## ppaC, Probable manganese-dependent inorganic pyrophosphatase in Enterococcus faecalis

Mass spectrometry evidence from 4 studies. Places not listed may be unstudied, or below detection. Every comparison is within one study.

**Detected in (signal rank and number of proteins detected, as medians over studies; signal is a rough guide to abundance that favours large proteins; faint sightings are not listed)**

biofilm (Proteus mirabilis with Enterococcus faecalis) | no. 170 of 5000 (1 study)
cultured cells | no. 220 of 1700 (2 studies, 190 to 240)

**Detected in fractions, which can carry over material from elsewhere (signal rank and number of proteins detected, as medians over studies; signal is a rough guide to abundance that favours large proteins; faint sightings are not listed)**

cultured cells, soluble fraction | no. 130 of 1500 (1 study)